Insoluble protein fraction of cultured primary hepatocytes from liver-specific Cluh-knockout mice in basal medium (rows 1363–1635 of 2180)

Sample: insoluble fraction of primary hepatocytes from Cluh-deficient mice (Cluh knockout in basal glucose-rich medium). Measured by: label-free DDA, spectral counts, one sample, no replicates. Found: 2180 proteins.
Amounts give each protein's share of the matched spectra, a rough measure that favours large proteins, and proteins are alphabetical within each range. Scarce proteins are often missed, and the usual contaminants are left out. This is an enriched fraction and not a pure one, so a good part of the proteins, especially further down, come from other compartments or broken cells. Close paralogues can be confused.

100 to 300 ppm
gene,protein,known_location
Abcc6,ATP-binding cassette sub-family C member 6,basolateral cell membrane and basal cell membrane
Abcd2,ATP-binding cassette sub-family D member 2,peroxisome
Abcg2,Broad substrate specificity ATP-binding cassette transporter ABCG2,cell membrane and apical cell membrane
Abhd11,sn-1-specific diacylglycerol lipase ABHD11,mitochondrion
Abhd2,Monoacylglycerol lipase ABHD2,cell membrane and cytoplasmic vesicle
Abhd6,Monoacylglycerol lipase ABHD6,late endosome membrane and lysosome
Actr1b,Beta-centractin,cytoplasm and cytoskeleton
Adck1,AarF domain-containing protein kinase 1,mitochondrion
Adrm1,Proteasomal ubiquitin receptor ADRM1,cytoplasm and nucleus
Afg3l1,Mitochondrial inner membrane m-AAA protease component AFG3L1,mitochondrion
Aga,N(4)-(beta-N-acetylglucosaminyl)-L-asparaginase,lysosome
Agl,Glycogen debranching enzyme,
Ahctf1,Protein ELYS,chromosome and centromere
Akap1,"A-kinase anchor protein 1, mitochondrial",mitochondrion and endoplasmic reticulum
Alg2,"Alpha-1,3/1,6-mannosyltransferase ALG2",endoplasmic reticulum
Ano10,Anoctamin-10,cell membrane
Ap2m1,AP-2 complex subunit mu,cell membrane and membrane
Apoh,Beta-2-glycoprotein 1,secreted
Arhgdia,Rho GDP-dissociation inhibitor 1,cytoplasm
Arl8a,ADP-ribosylation factor-like protein 8A,late endosome membrane and lysosome
Armc1,Armadillo repeat-containing protein 1,cytoplasm and mitochondrion
Arpc1b,Actin-related protein 2/3 complex subunit 1B,cytoplasm and cytoskeleton
Arpc3,Actin-related protein 2/3 complex subunit 3,cytoplasm and cytoskeleton
Aspdh,Aspartate dehydrogenase domain-containing protein,
Atox1,Copper transport protein ATOX1,
Atp5mk,"ATP synthase F(0) complex subunit k, mitochondrial",mitochondrion
Atp6v0d1,V-type proton ATPase subunit d 1,membrane and lysosome
Atxn2l,Ataxin-2-like protein,membrane and cytoplasm
Bcap29,B-cell receptor-associated protein 29,endoplasmic reticulum
Blmh,Bleomycin hydrolase,cytoplasm and cytoplasmic granule
Btf3,Transcription factor BTF3,cytoplasm and nucleus
Capza2,F-actin-capping protein subunit alpha-2,
Capzb,F-actin-capping protein subunit beta,cytoplasm and cytoskeleton
Cask,Peripheral plasma membrane protein CASK,nucleus and cytoplasm
Cbs,Cystathionine beta-synthase,cytoplasm and nucleus
Ccar2,Cell cycle and apoptosis regulator protein 2,nucleus and cytoplasm
Ccdc134,Coiled-coil domain-containing protein 134,endoplasmic reticulum and secreted
Ccdc51,Mitochondrial potassium channel,mitochondrion
Ccdc90b,"Coiled-coil domain-containing protein 90B, mitochondrial",mitochondrion
Cd151,CD151 antigen,cell membrane
Cd1d1,Antigen-presenting glycoprotein CD1d1,cell membrane and endosome membrane
Cd36,Platelet glycoprotein 4,cell membrane and apical cell membrane
Cdh1,Cadherin-1,cell junction and adherens junction
Cdv3,Protein CDV3,cytoplasm
Celf1,CUGBP Elav-like family member 1,nucleus and cytoplasm
Cers2,Ceramide synthase 2,endoplasmic reticulum
Cfh,Complement factor H,secreted
Chchd1,Small ribosomal subunit protein mS37,mitochondrion and nucleus
Chchd4,Mitochondrial intermembrane space import and assembly protein 40,mitochondrion
Clmn,Calmin,membrane and cytoplasm
Cnpy3,Protein canopy homolog 3,endoplasmic reticulum
Copa,Coatomer subunit alpha,cytoplasm and Golgi
Coro1b,Coronin-1B,cytoplasm and cytoskeleton
Cox17,Cytochrome c oxidase copper chaperone,mitochondrion and cytoplasm
Cr1l,Complement component receptor 1-like protein,membrane
Cryzl2,Quinone oxidoreductase-like protein 2,
Csde1,Cold shock domain-containing protein E1,cytoplasm and stress granule
Ctcf,Transcriptional repressor CTCF,nucleus and nucleoplasm
Cyp2c67,"Cytochrome P450, family 2, subfamily c, polypeptide 67",
Cyp39a1,24-hydroxycholesterol 7-alpha-hydroxylase,endoplasmic reticulum and microsome membrane
Dag1,Dystroglycan 1,secreted and extracellular space
Dcaf8,DDB1- and CUL4-associated factor 8,nucleus and cytoplasm
Ddx23,Probable ATP-dependent RNA helicase DDX23,
Ddx46,Probable ATP-dependent RNA helicase DDX46,nucleus and cajal body
Dek,Protein DEK,nucleus
Dguok,"Deoxyguanosine kinase, mitochondrial",mitochondrion and cytoplasm
Dhdh,"Trans-1,2-dihydrobenzene-1,2-diol dehydrogenase",
Dkc1,H/ACA ribonucleoprotein complex subunit DKC1,nucleus and nucleolus
Dnajc1,DnaJ homolog subfamily C member 1,endoplasmic reticulum and nucleus
Dstn,Destrin,
Dynll2,"Dynein light chain 2, cytoplasmic",cytoplasm and cytoskeleton
Eftud2,116 kDa U5 small nuclear ribonucleoprotein component,nucleus
Eif1,Eukaryotic translation initiation factor 1,cytoplasm
Eif3f,Eukaryotic translation initiation factor 3 subunit F,cytoplasm
Eif3m,Eukaryotic translation initiation factor 3 subunit M,cytoplasm
Eif4a3,Eukaryotic initiation factor 4A-III,nucleus and cytoplasm
Eif4b,Eukaryotic translation initiation factor 4B,
Eif4e,Eukaryotic translation initiation factor 4E,cytoplasm and p-body
Eif4g2,Eukaryotic translation initiation factor 4 gamma 2,
Emc2,ER membrane protein complex subunit 2,endoplasmic reticulum
Emc3,ER membrane protein complex subunit 3,endoplasmic reticulum
Enpp3,Ectonucleotide pyrophosphatase/phosphodiesterase family member 3,cell membrane and apical cell membrane
Enpp4,Bis(5'-adenosyl)-triphosphatase enpp4,cell membrane
Epha2,Ephrin type-A receptor 2,cell membrane and cell projection
Erlin2,Erlin-2,endoplasmic reticulum
F2,Prothrombin,
F5,Coagulation factor V,secreted
Fam210a,Protein FAM210A,membrane and mitochondrion
Fam25a,Protein FAM25A,
Fdx2,"Ferredoxin-2, mitochondrial",mitochondrion
Fkbp3,Peptidyl-prolyl cis-trans isomerase FKBP3,nucleus
Flot1,Flotillin-1,cell membrane and endosome
Flot2,Flotillin-2,cell membrane and membrane
Fus,RNA-binding protein FUS,nucleus
G6pc1,Glucose-6-phosphatase catalytic subunit 1,endoplasmic reticulum
Gaa,Lysosomal alpha-glucosidase,lysosome
Gabarapl1,Gamma-aminobutyric acid receptor-associated protein-like 1,cytoplasmic vesicle and autophagosome
Gch1,GTP cyclohydrolase 1,cytoplasm and nucleus
Gigyf2,GRB10-interacting GYF protein 2,
Gk,Glycerol kinase,mitochondrion and nucleus
Glrx3,Glutaredoxin-3,cytoplasm and cytosol
Glyr1,Cytokine-like nuclear factor N-PAC,nucleus and chromosome
Gnaq,Guanine nucleotide-binding protein G(q) subunit alpha,cell membrane and Golgi
Gnas,Guanine nucleotide-binding protein G(s) subunit alpha isoforms short,cell membrane
Gns,N-acetylglucosamine-6-sulfatase,lysosome
Gopc,Golgi-associated PDZ and coiled-coil motif-containing protein,cytoplasm and Golgi
Gosr2,Golgi SNAP receptor complex member 2,Golgi and endoplasmic reticulum
Gpam,"Glycerol-3-phosphate acyltransferase 1, mitochondrial",mitochondrion
Gpat3,Glycerol-3-phosphate acyltransferase 3,endoplasmic reticulum
Grn,Progranulin,secreted and lysosome
H1-5,Histone H1.5,nucleus and chromosome
Hcfc1,Host cell factor 1,nucleus and cytoplasm
Hexb,Beta-hexosaminidase subunit beta,lysosome and cytoplasmic vesicle
Hm13,Signal peptide peptidase,endoplasmic reticulum and membrane
Hnrnpul2,Heterogeneous nuclear ribonucleoprotein U-like protein 2,nucleus
Hprt1,Hypoxanthine-guanine phosphoribosyltransferase,cytoplasm
Hrg,Histidine-rich glycoprotein,secreted
Hsd17b7,3-keto-steroid reductase/17-beta-hydroxysteroid dehydrogenase 7,endoplasmic reticulum
Hsph1,Heat shock protein 105 kDa,cytoplasm and nucleus
Htra2,"Serine protease HTRA2, mitochondrial",mitochondrion
Iah1,Isoamyl acetate-hydrolyzing esterase 1 homolog,
Idi1,Isopentenyl-diphosphate Delta-isomerase 1,peroxisome
Ifit3,Interferon-induced protein with tetratricopeptide repeats 3,cytoplasm and mitochondrion
Ilf2,Interleukin enhancer-binding factor 2,nucleus and nucleolus
Inhca,Inhibitor of carbonic anhydrase,secreted
Isoc2b,Isochorismatase domain-containing protein 2B,cytoplasm and nucleus
Itgav,Integrin alpha-V,cell membrane and cell junction
Kif13b,Kinesin family member 13B,
Lamtor1,Ragulator complex protein LAMTOR1,lysosome and late endosome membrane
Larp4,La-related protein 4,cytoplasm and stress granule
Lbr,Delta(14)-sterol reductase LBR,nucleus and cytoplasm
Lclat1,Lysocardiolipin acyltransferase 1,endoplasmic reticulum
Ldhd,"Probable D-lactate dehydrogenase, mitochondrial",mitochondrion
Lgals3bp,Galectin-3-binding protein,secreted and extracellular space
Lipa,Lysosomal acid lipase/cholesteryl ester hydrolase,lysosome
Lrrfip1,Leucine-rich repeat flightless-interacting protein 1,nucleus and cytoplasm
M6pr,Cation-dependent mannose-6-phosphate receptor,lysosome
Map4,Microtubule-associated protein 4,cytoplasm and cytoskeleton
Matr3,Matrin-3,nucleus
Mettl26,Methyltransferase-like 26,
Mfn1,Mitofusin-1,mitochondrion
Mfn2,Mitofusin-2,mitochondrion
Mgat1,"Alpha-1,3-mannosyl-glycoprotein 2-beta-N-acetylglucosaminyltransferase",Golgi and cytoplasm
Mgat2,"Alpha-1,6-mannosyl-glycoprotein 2-beta-N-acetylglucosaminyltransferase",Golgi
Mrpl15,Large ribosomal subunit protein uL15m,mitochondrion
Mrpl18,Large ribosomal subunit protein uL18m,mitochondrion
Mrpl19,Large ribosomal subunit protein bL19m,mitochondrion
Mrpl2,Large ribosomal subunit protein uL2m,mitochondrion
Mrpl21,Large ribosomal subunit protein bL21m,mitochondrion
Mrpl22,Large ribosomal subunit protein uL22m,mitochondrion
Mrpl43,Large ribosomal subunit protein mL43,mitochondrion
Mrpl44,Large ribosomal subunit protein mL44,mitochondrion
Mrpl48,Large ribosomal subunit protein mL48,mitochondrion
Mrpl49,Large ribosomal subunit protein mL49,mitochondrion
Mrpl50,Large ribosomal subunit protein mL50,mitochondrion
Mrpl51,Large ribosomal subunit protein mL51,mitochondrion
Mrpl58,Large ribosomal subunit protein mL62,mitochondrion
Mrpl9,Large ribosomal subunit protein bL9m,mitochondrion
Mrps11,Small ribosomal subunit protein uS11m,mitochondrion
Mrps18b,Small ribosomal subunit protein mS40,mitochondrion
Mrps34,Small ribosomal subunit protein mS34,mitochondrion
Mta2,Metastasis-associated protein MTA2,nucleus
Mtfr1l,Mitochondrial fission regulator 1-like,mitochondrion
Mtx1,Metaxin-1,mitochondrion
Mycbp,c-Myc-binding protein,cytoplasm and nucleus
Nceh1,Neutral cholesterol ester hydrolase 1,cell membrane and microsome
Ndufaf1,"Complex I intermediate-associated protein 30, mitochondrial",mitochondrion
Ndufb3,NADH dehydrogenase [ubiquinone] 1 beta subcomplex subunit 3,mitochondrion
Ndufb6,NADH dehydrogenase [ubiquinone] 1 beta subcomplex subunit 6,mitochondrion
Nop2,28S rRNA (cytosine-C(5))-methyltransferase,nucleus and nucleolus
Nufip2,FMR1-interacting protein NUFIP2,nucleus and cytoplasm
Nup54,Nuclear pore complex protein Nup54,nucleus and nuclear pore complex
Nup58,Nucleoporin p58/p45,nucleus and nuclear pore complex
Nup93,Nuclear pore complex protein Nup93,nucleus and nuclear pore complex
Nup98,Nuclear pore complex protein Nup98-Nup96,nucleus and nuclear pore complex
Os9,Protein OS-9,endoplasmic reticulum
P4ha2,Prolyl 4-hydroxylase subunit alpha-2,endoplasmic reticulum
Pacsin2,Protein kinase C and casein kinase substrate in neurons protein 2,cytoplasm and cytoskeleton
Pacsin3,Protein kinase C and casein kinase II substrate protein 3,cytoplasm and cell membrane
Pam16,Mitochondrial import inner membrane translocase subunit TIM16,mitochondrion
Pcbd1,Pterin-4-alpha-carbinolamine dehydratase,cytoplasm and nucleus
Pck1,"Phosphoenolpyruvate carboxykinase, cytosolic [GTP]",cytoplasm and cytosol
Pcyt2,Ethanolamine-phosphate cytidylyltransferase,
Pds5b,Sister chromatid cohesion protein PDS5 homolog B,nucleus
Pdxk,Pyridoxal kinase,cytoplasm and cytosol
Pigr,Polymeric immunoglobulin receptor,cell membrane and secreted
Pisd,"Phosphatidylserine decarboxylase proenzyme, mitochondrial",mitochondrion and cytoplasm
Pla2g12b,Group XIIB secretory phospholipase A2-like protein,secreted
Poldip2,Polymerase delta-interacting protein 2,mitochondrion and nucleus
Poldip3,Polymerase delta-interacting protein 3,nucleus and cytoplasm
Prdx2,Peroxiredoxin-2,cytoplasm
Prrc1,Protein PRRC1,Golgi and cytoplasm
Psmb3,Proteasome subunit beta type-3,cytoplasm and nucleus
Psmd13,26S proteasome non-ATPase regulatory subunit 13,
Ptbp3,Polypyrimidine tract-binding protein 3,
Ptges3,Prostaglandin E synthase 3,cytoplasm
Puf60,Poly(U)-binding-splicing factor PUF60,nucleus
Pxmp2,Peroxisomal membrane protein 2,peroxisome
Qki,KH domain-containing RNA-binding protein QKI,cytoplasm and nucleus
Qprt,Nicotinate-nucleotide pyrophosphorylase [carboxylating],
Rab21,Ras-related protein Rab-21,endoplasmic reticulum and Golgi
Rab35,Ras-related protein Rab-35,cell membrane and membrane
Rab5a,Ras-related protein Rab-5A,cell membrane and early endosome membrane
Rab5c,Ras-related protein Rab-5C,cell membrane and early endosome membrane
Rac1,Ras-related C3 botulinum toxin substrate 1,cell membrane and melanosome
Rbmxl1,"RNA binding motif protein, X-linked-like-1",nucleus
Rcn2,Reticulocalbin-2,endoplasmic reticulum
Reep5,Receptor expression-enhancing protein 5,endoplasmic reticulum and sarcoplasmic reticulum membrane
Rpl23,Large ribosomal subunit protein uL14,cytoplasm
Rplp1,Large ribosomal subunit protein P1,
Rras2,Ras-related protein R-Ras2,cell membrane and Golgi
Rrp12,RRP12-like protein,nucleus and nucleolus
RTRAF,"RNA transcription, translation and transport factor protein",nucleus and cytoplasm
Ruvbl1,RuvB-like 1,nucleus and nucleoplasm
S100a13,Protein S100-A13,cytoplasm and secreted
Sec23a,Protein transport protein Sec23A,cytoplasmic vesicle and copii-coated vesicle membrane
Sec62,Translocation protein SEC62,endoplasmic reticulum
Selenof,Selenoprotein F,endoplasmic reticulum
Sephs2,"Selenide, water dikinase 2",
Septin9,Septin-9,cytoplasm and cytoskeleton
Sf3a3,Splicing factor 3A subunit 3,nucleus
Sf3b3,Splicing factor 3B subunit 3,nucleus
Sil1,Nucleotide exchange factor SIL1,endoplasmic reticulum
Slc10a1,Hepatic sodium/bile acid cotransporter,cell membrane
Slc25a16,Solute carrier family 25 member 16,mitochondrion
Slc26a1,Sulfate anion transporter 1,cell membrane and basolateral cell membrane
Slc33a1,Acetyl-coenzyme A transporter 1,endoplasmic reticulum
Slc38a4,Sodium-coupled neutral amino acid transporter 4,cell membrane and cell projection
Slirp,"SRA stem-loop-interacting RNA-binding protein, mitochondrial",mitochondrion and nucleus
Sltm,SAFB-like transcription modulator,nucleus
Smarcc2,SWI/SNF complex subunit SMARCC2,nucleus
Snrnp70,U1 small nuclear ribonucleoprotein 70 kDa,nucleus and nucleoplasm
Sntb1,Beta-1-syntrophin,cell membrane and sarcolemma
Spg7,Mitochondrial inner membrane m-AAA protease component paraplegin,mitochondrion
Sri,Sorcin,cytoplasm and sarcoplasmic reticulum membrane
Srp54,Signal recognition particle subunit SRP54,nucleus and cytoplasm
Srsf2,Serine/arginine-rich splicing factor 2,nucleus and nucleoplasm
Srsf7,Serine/arginine-rich splicing factor 7,nucleus and cytoplasm
St13,Hsc70-interacting protein,cytoplasm
Stard10,START domain-containing protein 10,cell projection and cilium
Stat1,Signal transducer and activator of transcription 1,cytoplasm and nucleus
Sts,Steryl-sulfatase,microsome membrane and endoplasmic reticulum
Sugct,Succinyl-CoA:glutarate CoA-transferase,mitochondrion
Surf4,Surfeit locus protein 4,endoplasmic reticulum and Golgi
Synj2bp,Synaptojanin-2-binding protein,mitochondrion and cytoplasm
Tap1,Antigen peptide transporter 1,endoplasmic reticulum
Tfrc,Transferrin receptor protein 1,cell membrane and melanosome
Timm8b,Mitochondrial import inner membrane translocase subunit Tim8 B,mitochondrion
Timmdc1,"Complex I assembly factor TIMMDC1, mitochondrial",mitochondrion
Tmbim6,Bax inhibitor 1,endoplasmic reticulum
Tmx1,Thioredoxin-related transmembrane protein 1,endoplasmic reticulum and mitochondrion
Tmx2,Thioredoxin-related transmembrane protein 2,endoplasmic reticulum and mitochondrion
Tmx3,Protein disulfide-isomerase TMX3,endoplasmic reticulum
Tomm20,Mitochondrial import receptor subunit TOM20 homolog,mitochondrion
Tomm22,Mitochondrial import receptor subunit TOM22 homolog,mitochondrion
Tpp1,Tripeptidyl-peptidase 1,lysosome and melanosome
Trabd,TraB domain-containing protein,
Trex1,Three-prime repair exonuclease 1,nucleus and cytoplasm
Tsfm,"Elongation factor Ts, mitochondrial",mitochondrion
Tstd3,Thiosulfate sulfurtransferase/rhodanese-like domain-containing protein 3,
Txn,Thioredoxin,nucleus and cytoplasm
U2af2,Splicing factor U2AF 65 kDa subunit,nucleus
Umps,Uridine 5'-monophosphate synthase,
Use1,Vesicle transport protein USE1,endoplasmic reticulum
Usp14,Ubiquitin carboxyl-terminal hydrolase 14,cytoplasm and cell membrane
Utrn,Utrophin,
Vmp1,Vacuole membrane protein 1,endoplasmic reticulum and cell membrane
Wbp11,WW domain-binding protein 11,nucleus and cytoplasm
Yars1,"Tyrosine--tRNA ligase, cytoplasmic",cytoplasm and nucleus
Ywhab,14-3-3 protein beta/alpha,cytoplasm and melanosome
Zc3h11a,Zinc finger CCCH domain-containing protein 11A,nucleus
Zc3h18,Zinc finger CCCH domain-containing protein 18,nucleus
Zfr,Zinc finger RNA-binding protein,nucleus and cytoplasm